**TGGT1_230160, RRM domain-containing protein in Toxoplasma gondii**

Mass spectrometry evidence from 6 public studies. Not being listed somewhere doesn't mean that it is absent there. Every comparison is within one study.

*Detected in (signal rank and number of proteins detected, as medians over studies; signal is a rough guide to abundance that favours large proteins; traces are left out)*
- tachyzoites | #280 of 4400 (3 studies, 150 to 750)
- cultured cells | #290 of 2600 (1 study)

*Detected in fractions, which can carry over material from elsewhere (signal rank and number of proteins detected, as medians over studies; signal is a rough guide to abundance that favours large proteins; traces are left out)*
- tachyzoites, cytoskeleton | #22 of 980 (1 study)

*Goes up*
- Toxoplasma gondii GT1 tachyzoites purified from infected human foreskin fibroblast cultures | iron depletion (deferoxamine) vs control | 2.4× (n=3)

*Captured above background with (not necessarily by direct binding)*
- streptavidin pull-downs of biotinylated proteins from Toxoplasma gondii RH tachyzoites | TgTEP-TurboID vs wild type, 30 min biotin | 63× (n=3)